TUBB4A, Tubulin beta-4A chain, Bos taurus [Q3ZBU7]

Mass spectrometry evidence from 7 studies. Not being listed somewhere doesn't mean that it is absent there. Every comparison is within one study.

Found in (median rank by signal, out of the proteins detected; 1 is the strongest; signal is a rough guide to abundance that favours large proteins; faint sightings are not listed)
* cerebral cortex | rank 120 of 1200 (1 study)
* vitreous humor | rank 290 of 1200 (1 study)
* arcuate nucleus | rank 690 of 4300 (1 study)

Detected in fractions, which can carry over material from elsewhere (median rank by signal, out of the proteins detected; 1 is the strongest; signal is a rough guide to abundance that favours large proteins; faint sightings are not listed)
* rod outer segments, membranes | rank 190 of 2900 (1 study)
* lens cortex, insoluble fraction | rank 150 of 1200 (1 study)
* vitreous humor, extracellular vesicles | rank 170 of 970 (1 study)
* lens cortex, soluble fraction | rank 160 of 710 (1 study)

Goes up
* heat inactivation after EV depletion vs heat inactivation before EV depletion — small extracellular vesicles isolated by ultracentrifugation from foetal bovine serum — 2.3× (n=3)

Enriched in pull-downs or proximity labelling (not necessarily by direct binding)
* anti-alpha4s pull-down vs OX8 control antibody pull-down — immunoprecipitates from bovine testis — 6.6× (n=4)

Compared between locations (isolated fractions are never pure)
* outer cortex region 2 vs inner cortex — insoluble fraction of lens cortex fiber cells from bovine lenses — 12× higher (n=4)
* outer cortex region 2 vs inner cortex — soluble fraction of lens cortex fiber cells from bovine lenses — 5.1× higher (n=4)